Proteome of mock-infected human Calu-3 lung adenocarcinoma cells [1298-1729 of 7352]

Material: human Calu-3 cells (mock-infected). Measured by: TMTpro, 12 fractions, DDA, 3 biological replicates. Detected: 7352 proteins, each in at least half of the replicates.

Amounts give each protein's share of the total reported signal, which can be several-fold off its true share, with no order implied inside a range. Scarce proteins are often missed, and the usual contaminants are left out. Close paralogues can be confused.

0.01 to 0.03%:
ATP-dependent translocase ABCB1 (ABCB1); sn-1-specific diacylglycerol lipase ABHD11 (ABHD11); Medium-chain specific acyl-CoA dehydrogenase, mitochondrial (ACADM); Acyl-CoA-binding domain-containing protein 5 (ACBD5); Cytoplasmic aconitate hydratase (ACO1); Cytosolic acyl coenzyme A thioester hydrolase (ACOT7); Peroxisomal acyl-coenzyme A oxidase 1 (ACOX1); Long-chain-fatty-acid--CoA ligase 1 (ACSL1); Gamma-adducin (ADD3); ADP-dependent glucokinase (ADPGK); Adenylosuccinate lyase (ADSL); Acylglycerol kinase, mitochondrial (AGK); 1-acyl-sn-glycerol-3-phosphate acyltransferase epsilon (AGPAT5); Aldehyde dehydrogenase family 3 member A2 (ALDH3A2); Succinate-semialdehyde dehydrogenase, mitochondrial (ALDH5A1); Dolichyl-phosphate beta-glucosyltransferase (ALG5); Anoctamin-6 (ANO6); Acidic leucine-rich nuclear phosphoprotein 32 family member B (ANP32B); MICOS complex subunit MIC26 (APOO); Amyloid-beta precursor protein (APP); RNA helicase aquarius (AQR); Rho GTPase-activating protein 1 (ARHGAP1); Rho GTPase-activating protein 18 (ARHGAP18); AT-rich interactive domain-containing protein 1A (ARID1A).
ADP-ribosylation factor-like protein 8B (ARL8B); Actin-related protein 2/3 complex subunit 1A (ARPC1A); Actin-related protein 2/3 complex subunit 5 (ARPC5); Set1/Ash2 histone methyltransferase complex subunit ASH2 (ASH2L); V-type proton ATPase subunit C 1 (ATP6V1C1); BAR/IMD domain-containing adapter protein 2-like 1 (BAIAP2L1); Tyrosine-protein kinase BAZ1B (BAZ1B); D-beta-hydroxybutyrate dehydrogenase, mitochondrial (BDH1); Ribosome biogenesis protein BMS1 homolog (BMS1); Transcription factor BTF3 (BTF3); UPF0598 protein C8orf82 (C8orf82); Calretinin (CALB2); Calpain small subunit 1 (CAPNS1); F-actin-capping protein subunit alpha-2 (CAPZA2); Carbonyl reductase [NADPH] 1 (CBR1); Coiled-coil domain-containing protein 86 (CCDC86); Complement decay-accelerating factor (CD55); Parafibromin (CDC73); Cyclin-dependent kinase 1 (CDK1); Protein CDV3 homolog (CDV3); Centromere protein V (CENPV); Protein cholesin (CHLSN); Cysteine and histidine-rich domain-containing protein 1 (CHORDC1); Chromatin target of PRMT1 protein (CHTOP).
CDGSH iron-sulfur domain-containing protein 1 (CISD1); Lipid scramblase CLPTM1L (CLPTM1L); Clathrin light chain A (CLTA); Clustered mitochondria protein homolog (CLUH); Calponin-3 (CNN3); Cytochrome c oxidase assembly factor 3 homolog, mitochondrial (COA3); Cytochrome c oxidase subunit 7A2-like, mitochondrial (COX7A2L); Copine-1 (CPNE1); Cleavage and polyadenylation specificity factor subunit 2 (CPSF2); Probable serine carboxypeptidase CPVL (CPVL); Protein disulfide isomerase CRELD2 (CRELD2); Cleavage stimulation factor subunit 1 (CSTF1); Cathepsin Z (CTSZ); Cullin-1 (CUL1); Cullin-2 (CUL2); Cytochrome b5 (CYB5A); Cytochrome b-245 light chain (CYBA); Dolichyl-diphosphooligosaccharide--protein glycosyltransferase subunit DAD1 (DAD1); Acyl-CoA-binding protein (DBI); Lipoamide acyltransferase component of branched-chain alpha-keto acid dehydrogenase complex, mitochondrial (DBT); Dynactin subunit 2 (DCTN2); Spliceosome RNA helicase DDX39B (DDX39B); ATP-dependent RNA helicase DDX55 (DDX55); Peroxisomal 2,4-dienoyl-CoA reductase [(3E)-enoyl-CoA-producing] (DECR2).
Dehydrogenase/reductase SDR family member 7 (DHRS7); Pre-mRNA-splicing factor ATP-dependent RNA helicase DHX16 (DHX16); DnaJ homolog subfamily A member 3, mitochondrial (DNAJA3); Deoxynucleotidyltransferase terminal-interacting protein 2 (DNTTIP2); Dolichol-phosphate mannosyltransferase subunit 1 (DPM1); Dipeptidyl peptidase 3 (DPP3); Dihydropyrimidinase-related protein 3 (DPYSL3); Desmocollin-2 (DSC2); Dystonin (DST); Cytoplasmic dynein 1 light intermediate chain 2 (DYNC1LI2); Dynein light chain 1, cytoplasmic (DYNLL1); Endothelin-converting enzyme 1 (ECE1); Proteasome adapter and scaffold protein ECM29 (ECPAS); Endothelial differentiation-related factor 1 (EDF1); Interferon-induced, double-stranded RNA-activated protein kinase (EIF2AK2); Eukaryotic translation initiation factor 3 subunit F (EIF3F); Eukaryotic translation initiation factor 3 subunit K (EIF3K); Eukaryotic translation initiation factor 3 subunit M (EIF3M); Eukaryotic initiation factor 4A-II (EIF4A2); Eukaryotic translation initiation factor 4E (EIF4E); Elongin-B (ELOB); Elongin-C (ELOC); Very long chain fatty acid elongase 1 (ELOVL1); Emerin (EMD).
Echinoderm microtubule-associated protein-like 4 (EML4); Mammalian ependymin-related protein 1 (EPDR1); Ephrin type-A receptor 2 (EPHA2); Erbin (ERBIN); Endoplasmic reticulum-Golgi intermediate compartment protein 3 (ERGIC3); Enhancer of rudimentary homolog (ERH); Endoplasmic reticulum metallopeptidase 1 (ERMP1); Epithelial splicing regulatory protein 1 (ESRP1); Eukaryotic peptide chain release factor subunit 1 (ETF1); Persulfide dioxygenase ETHE1, mitochondrial (ETHE1); Oxaloacetate tautomerase FAHD1, mitochondrial (FAHD1); Oxaloacetate tautomerase FAHD2A, mitochondrial (FAHD2A); Phenylalanine--tRNA ligase alpha subunit (FARSA); FAST kinase domain-containing protein 2, mitochondrial (FASTKD2); Pre-mRNA 3'-end-processing factor FIP1 (FIP1L1); Peptidyl-prolyl cis-trans isomerase FKBP5 (FKBP5); Peptidyl-prolyl cis-trans isomerase FKBP8 (FKBP8); Alpha-(1,6)-fucosyltransferase (FUT8); Ras GTPase-activating protein-binding protein 2 (G3BP2); Polypeptide N-acetylgalactosaminyltransferase 3 (GALNT3); Polypeptide N-acetylgalactosaminyltransferase 4 (GALNT4); H/ACA ribonucleoprotein complex subunit 1 (GAR1); Transcriptional repressor p66-alpha (GATAD2A); Transcriptional repressor p66-beta (GATAD2B).
Golgi-specific brefeldin A-resistance guanine nucleotide exchange factor 1 (GBF1); Gem-associated protein 5 (GEMIN5); Beta-galactosidase (GLB1); Lactoylglutathione lyase (GLO1); Glyoxalase domain-containing protein 4 (GLOD4); Guanine nucleotide-binding protein G(i) subunit alpha-3 (GNAI3); Guanine nucleotide-binding protein G(I)/G(S)/G(T) subunit beta-2 (GNB2); Dihydroxyacetone phosphate acyltransferase (GNPAT); Golgin subfamily A member 2 (GOLGA2); Golgin subfamily A member 4 (GOLGA4); Golgi integral membrane protein 4 (GOLIM4); Golgi membrane protein 1 (GOLM1); Aspartate aminotransferase, cytoplasmic (GOT1); Progranulin (GRN); Gelsolin (GSN); Eukaryotic peptide chain release factor GTP-binding subunit ERF3A (GSPT1); Glutathione S-transferase Mu 3 (GSTM3); Glutathione S-transferase omega-1 (GSTO1); General transcription factor 3C polypeptide 3 (GTF3C3); General transcription factor 3C polypeptide 4 (GTF3C4); Histone H3.3 (H3-3A); Histone H3.2 (H3C15); Histidine--tRNA ligase, mitochondrial (HARS2); Histone acetyltransferase type B catalytic subunit (HAT1).
Adenosine 5'-monophosphoramidase HINT1 (HINT1); Hydroxymethylglutaryl-CoA lyase, mitochondrial (HMGCL); Non-histone chromosomal protein HMG-14 (HMGN1); Heat shock protein beta-1 (HSPB1); Insulin-degrading enzyme (IDE); Isocitrate dehydrogenase [NAD] subunit gamma, mitochondrial (IDH3G); Interleukin-1 receptor accessory protein (IL1RAP); Importin-9 (IPO9); Ras GTPase-activating-like protein IQGAP2 (IQGAP2); Isochorismatase domain-containing protein 1 (ISOC1); Integrin beta-5 (ITGB5); Protein ITPRID2 (ITPRID2); Isovaleryl-CoA dehydrogenase, mitochondrial (IVD); Protein IWS1 homolog (IWS1); Lysine-specific histone demethylase 1A (KDM1A); Lysine-specific demethylase 3B (KDM3B); Alpha-ketoglutarate dehydrogenase component 4 (KGD4); KH domain-containing, RNA-binding, signal transduction-associated protein 3 (KHDRBS3); Lysine-rich nucleolar protein 1 (KNOP1); Importin subunit alpha-1 (KPNA2); Importin subunit alpha-3 (KPNA4); Endoribonuclease LACTB2 (LACTB2); Lysosome-associated membrane glycoprotein 1 (LAMP1); Neutrophil gelatinase-associated lipocalin (LCN2).
Legumain (LGMN); Protein lin-7 homolog C (LIN7C); Leucine-rich repeat-containing protein 47 (LRRC47); Leucine-rich repeat flightless-interacting protein 1 (LRRFIP1); U6 snRNA-associated Sm-like protein LSm6 (LSM6); Putative RNA-binding protein Luc7-like 2 (LUC7L2); Cell growth-regulating nucleolar protein (LYAR); Melanoma-associated antigen D2 (MAGED2); Lysosomal alpha-mannosidase (MAN2B1); Mitogen-activated protein kinase 1 (MAPK1); Myristoylated alanine-rich C-kinase substrate (MARCKS); Methionine adenosyltransferase 2 subunit beta (MAT2B); Mitochondrial antiviral-signaling protein (MAVS); Malignant T-cell-amplified sequence 1 (MCTS1); NADP-dependent malic enzyme (ME1); Mediator of RNA polymerase II transcription subunit 1 (MED1); Hepatocyte growth factor receptor (MET); Methionine aminopeptidase 2 (METAP2); Microfibrillar-associated protein 1 (MFAP1); [F-actin]-monooxygenase MICAL2 (MICAL2); MICOS complex subunit MIC13 (MICOS13); Protein MIX23 (MIX23); Corrinoid adenosyltransferase MMAB (MMAB); MAGUK p55 subfamily member 7 (MPP7).
Myosin phosphatase Rho-interacting protein (MPRIP); 3-mercaptopyruvate sulfurtransferase (MPST); Double-strand break repair protein MRE11 (MRE11); Large ribosomal subunit protein uL13m (MRPL13); Large ribosomal subunit protein uL30m (MRPL30); Large ribosomal subunit protein mL38 (MRPL38); Large ribosomal subunit protein mL46 (MRPL46); Large ribosomal subunit protein mL49 (MRPL49); Large ribosomal subunit protein bL9m (MRPL9); Small ribosomal subunit protein mS23 (MRPS23); Small ribosomal subunit protein mS31 (MRPS31); Small ribosomal subunit protein mS34 (MRPS34); Small ribosomal subunit protein uS5m (MRPS5); Ribosome-recycling factor, mitochondrial (MRRF); S-methyl-5'-thioadenosine phosphorylase (MTAP); Methylenetetrahydrofolate reductase (NADPH) (MTHFR); Poly(A) RNA polymerase, mitochondrial (MTPAP); Metaxin-2 (MTX2); Mucin-5AC (MUC5AC); Unconventional myosin-Ie (MYO1E); Unconventional myosin-Vb (MYO5B); N-alpha-acetyltransferase 15, NatA auxiliary subunit (NAA15); NBAS subunit of NRZ tethering complex (NBAS); Condensin complex subunit 1 (NCAPD2).
Nuclear receptor coactivator 5 (NCOA5); Nicastrin (NCSTN); NADH dehydrogenase [ubiquinone] 1 alpha subcomplex subunit 10, mitochondrial (NDUFA10); NADH dehydrogenase [ubiquinone] 1 alpha subcomplex subunit 12 (NDUFA12); NADH dehydrogenase [ubiquinone] 1 alpha subcomplex subunit 2 (NDUFA2); NADH dehydrogenase [ubiquinone] 1 alpha subcomplex assembly factor 2 (NDUFAF2); Sialidase-1 (NEU1); H/ACA ribonucleoprotein complex subunit 2 (NHP2); Protein Niban 2 (NIBAN2); Nipped-B-like protein (NIPBL); Omega-amidase NIT2 (NIT2); Glycylpeptide N-tetradecanoyltransferase 1 (NMT1); Nucleolar complex protein 3 homolog (NOC3L); Nucleolar protein 10 (NOL10); Nucleolar protein 11 (NOL11); Nucleolar protein 14 (NOP14); Nucleolar protein 16 (NOP16); Nuclear protein localization protein 4 homolog (NPLOC4); NAD(P)H dehydrogenase [quinone] 1 (NQO1); Ribosome biogenesis protein NSA2 homolog (NSA2); NSFL1 cofactor p47 (NSFL1C); 5'-nucleotidase domain-containing protein 1 (NT5DC1); 5'-nucleotidase domain-containing protein 2 (NT5DC2); Nucleobindin-2 (NUCB2).
Nuclear ubiquitous casein and cyclin-dependent kinase substrate 1 (NUCKS1); Nuclear pore complex protein Nup88 (NUP88); 2'-5'-oligoadenylate synthase 3 (OAS3); UDP-N-acetylglucosamine--peptide N-acetylglucosaminyltransferase 110 kDa subunit (OGT); Protein OS-9 (OS9); Mitochondrial inner membrane protein OXA1L (OXA1L); Succinyl-CoA:3-ketoacid coenzyme A transferase 1, mitochondrial (OXCT1); Prolyl 4-hydroxylase subunit alpha-2 (P4HA2); Platelet-activating factor acetylhydrolase IB subunit beta (PAFAH1B1); p21-activated protein kinase-interacting protein 1 (PAK1IP1); Serine/threonine-protein kinase PAK 2 (PAK2); Mitochondrial import inner membrane translocase subunit TIM16 (PAM16); Poly(A)-specific ribonuclease PARN (PARN); Protein polybromo-1 (PBRM1); Phosphoenolpyruvate carboxykinase [GTP], mitochondrial (PCK2); Protein-L-isoaspartate(D-aspartate) O-methyltransferase (PCMT1); Programmed cell death protein 6 (PDCD6); Protein disulfide-isomerase A5 (PDIA5); PDZ and LIM domain protein 5 (PDLIM5); Pyridoxal-dependent decarboxylase domain-containing protein 1 (PDXDC1); Phosphatidylethanolamine-binding protein 1 (PEBP1); Proline-, glutamic acid- and leucine-rich protein 1 (PELP1); ATP-dependent 6-phosphofructokinase, muscle type (PFKM); Profilin-2 (PFN2).
Membrane-associated progesterone receptor component 2 (PGRMC2); PHD finger protein 3 (PHF3); PHD finger protein 6 (PHF6); PH-interacting protein (PHIP); Phosphatidylinositol 5-phosphate 4-kinase type-2 gamma (PIP4K2C); Putative phospholipase B-like 2 (PLBD2); 5'-3' exonuclease PLD3 (PLD3); Procollagen-lysine,2-oxoglutarate 5-dioxygenase 1 (PLOD1); Plastin-1 (PLS1); Protein POF1B (POF1B); Polymerase delta-interacting protein 2 (POLDIP2); DNA-directed RNA polymerase I subunit RPA2 (POLR1B); Ribonucleases P/MRP protein subunit POP1 (POP1); Periphilin-1 (PPHLN1); Peptidyl-prolyl cis-trans isomerase D (PPID); Peptidyl-prolyl cis-trans isomerase-like 1 (PPIL1); Protein phosphatase 1 regulatory subunit 12A (PPP1R12A); Serine/threonine-protein phosphatase 5 (PPP5C); Prolyl endopeptidase (PREP); Protein arginine N-methyltransferase 5 (PRMT5); Protein PRRC1 (PRRC1); Protein PRRC2A (PRRC2A); Proteasome subunit beta type-5 (PSMB5); Proteasome subunit beta type-6 (PSMB6).
Proteasome subunit beta type-7 (PSMB7); 26S proteasome non-ATPase regulatory subunit 14 (PSMD14); 26S proteasome non-ATPase regulatory subunit 8 (PSMD8); Small ribosomal subunit protein mS39 (PTCD3); Prostaglandin E synthase 3 (PTGES3); Tyrosine-protein phosphatase non-receptor type 11 (PTPN11); Transcriptional regulator protein Pur-beta (PURB); Pseudouridylate synthase 1 homolog (PUS1); Poliovirus receptor (PVR); Periodic tryptophan protein 2 homolog (PWP2); Pyrroline-5-carboxylate reductase 2 (PYCR2); Nicotinate-nucleotide pyrophosphorylase [carboxylating] (QPRT); Ras-related protein Rab-25 (RAB25); Ras-related protein Rab-35 (RAB35); Double-strand-break repair protein rad21 homolog (RAD21); UV excision repair protein RAD23 homolog B (RAD23B); Ankycorbin (RAI14); Ran-specific GTPase-activating protein (RANBP1); Ras-related protein Rap-1b (RAP1B); Histone-binding protein RBBP7 (RBBP7); RNA-binding protein 10 (RBM10); RNA-binding protein 12 (RBM12); Pre-mRNA-splicing factor RBM22 (RBM22); RNA-binding protein 3 (RBM3).
RNA-binding protein 8A (RBM8A); RNA 3'-terminal phosphate cyclase-like protein (RCL1); Reticulocalbin-2 (RCN2); Radixin (RDX); All-trans-retinol 13,14-reductase (RETSAT); RNA exonuclease 4 (REXO4); Replication factor C subunit 2 (RFC2); Replication factor C subunit 3 (RFC3); Transforming protein RhoA (RHOA); Rho-related GTP-binding protein RhoG (RHOG); 2-iminobutanoate/2-iminopropanoate deaminase (RIDA); E3 ubiquitin-protein ligase BRE1A (RNF20); E3 ubiquitin-protein ligase RNF213 (RNF213); Ribonuclease inhibitor (RNH1); mRNA cap guanine-N(7) methyltransferase (RNMT); Aminopeptidase B (RNPEP); Protein XRP2 (RP2); Ribosome production factor 2 homolog (RPF2); Large ribosomal subunit protein eL38 (RPL38); Small ribosomal subunit protein uS10 (RPS20); Small ribosomal subunit protein eS21 (RPS21); Ribonucleoside-diphosphate reductase large subunit (RRM1); RRP15-like protein (RRP15); Ribosome biogenesis regulatory protein homolog (RRS1).
RNA transcription, translation and transport factor protein (RTRAF); Small COPII coat GTPase SAR1A (SAR1A); Serine--tRNA ligase, mitochondrial (SARS2); Secretory carrier-associated membrane protein 4 (SCAMP4); Saccharopine dehydrogenase-like oxidoreductase (SCCPDH); Stromal cell-derived factor 2 (SDF2); Stromal cell-derived factor 2-like protein 1 (SDF2L1); Signal peptidase complex catalytic subunit SEC11A (SEC11A); Protein transport protein Sec24C (SEC24C); Nucleoporin SEH1 (SEH1L); Semaphorin-7A (SEMA7A); Septin-2 (SEPTIN2); Leukocyte elastase inhibitor (SERPINB1); Solute carrier family 2, facilitated glucose transporter member 1 (SLC2A1); Acetyl-coenzyme A transporter 1 (SLC33A1); Adenosine 3'-phospho 5'-phosphosulfate transporter 1 (SLC35B2); Cystine/glutamate transporter (SLC7A11); Large neutral amino acids transporter small subunit 1 (SLC7A5); SWI/SNF-related matrix-associated actin-dependent regulator of chromatin subfamily D member 2 (SMARCD2); Spermine synthase (SMS); Synaptosomal-associated protein 23 (SNAP23); U5 small nuclear ribonucleoprotein 40 kDa protein (SNRNP40); U2 small nuclear ribonucleoprotein B'' (SNRPB2); U1 small nuclear ribonucleoprotein C (SNRPC).
Sorting nexin-2 (SNX2); C-Jun-amino-terminal kinase-interacting protein 4 (SPAG9); Signal peptidase complex subunit 3 (SPCS3); Kunitz-type protease inhibitor 1 (SPINT1); SPRY domain-containing protein 4 (SPRYD4); Sequestosome-1 (SQSTM1); Signal recognition particle subunit SRP68 (SRP68); Serine/arginine repetitive matrix protein 1 (SRRM1); Serine/arginine-rich splicing factor 10 (SRSF10); Serine/arginine-rich splicing factor 4 (SRSF4); Translocon-associated protein subunit alpha (SSR1); Cohesin subunit SA-2 (STAG2); Striatin (STRN); Syntaxin-7 (STX7); Syntaxin-binding protein 2 (STXBP2); Inactive C-alpha-formylglycine-generating enzyme 2 (SUMF2); Small ubiquitin-related modifier 1 (SUMO1); ATP-dependent RNA helicase SUPV3L1, mitochondrial (SUPV3L1); Surfeit locus protein 6 (SURF6); Synapse-associated protein 1 (SYAP1); TBC1 domain family member 4 (TBC1D4); Tubulin-specific chaperone A (TBCA); Protein TFG (TFG); Trans-Golgi network integral membrane protein 2 (TGOLN2).
Thrombospondin-1 (THBS1); THO complex subunit 5 (THOC5); Transmembrane 9 superfamily member 1 (TM9SF1); Transmembrane 9 superfamily member 2 (TM9SF2); Voltage-gated monoatomic cation channel TMEM109 (TMEM109); Transmembrane protein 41B (TMEM41B); Mechanosensitive cation channel TMEM63A (TMEM63A); Mitochondrial import receptor subunit TOM34 (TOMM34); Torsin-4A (TOR4A); TP53-binding protein 1 (TP53BP1); Tripeptidyl-peptidase 2 (TPP2); E3 ubiquitin/ISG15 ligase TRIM25 (TRIM25); Thyroid receptor-interacting protein 11 (TRIP11); E3 ubiquitin-protein ligase TRIP12 (TRIP12); Translin (TSN); Pre-rRNA-processing protein TSR1 homolog (TSR1); Tubulin--tyrosine ligase-like protein 12 (TTLL12); Tubulin alpha-4A chain (TUBA4A); Twinfilin-1 (TWF1); Alpha-taxilin (TXLNA); Thioredoxin (TXN); Thioredoxin, mitochondrial (TXN2); Thioredoxin domain-containing protein 12 (TXNDC12); Thioredoxin-like protein 1 (TXNL1).
NEDD8-conjugating enzyme Ubc12 (UBE2M); Ubiquitin-conjugating enzyme E2 N (UBE2N); Ubiquitin conjugation factor E4 A (UBE4A); Cytochrome b-c1 complex subunit 9 (UQCR10); Cytochrome b-c1 complex subunit 6, mitochondrial (UQCRH); Cytochrome b-c1 complex subunit 8 (UQCRQ); Ubiquitin carboxyl-terminal hydrolase 39 (USP39); Vacuolar protein sorting-associated protein 26A (VPS26A); WW domain-binding protein 11 (WBP11); WD repeat and HMG-box DNA-binding protein 1 (WDHD1); WD repeat-containing protein 3 (WDR3); pre-mRNA 3' end processing protein WDR33 (WDR33); WD repeat-containing protein 43 (WDR43); WD repeat-containing protein 46 (WDR46); WD repeat-containing protein 5 (WDR5); Exportin-7 (XPO7); Exportin-T (XPOT); DNA repair protein XRCC1 (XRCC1); Y-box-binding protein 1 (YBX1); Synaptobrevin homolog YKT6 (YKT6); 14-3-3 protein gamma (YWHAG); Zinc finger CCCH domain-containing protein 15 (ZC3H15); DBIRD complex subunit ZNF326 (ZNF326); Centromere/kinetochore protein zw10 homolog (ZW10).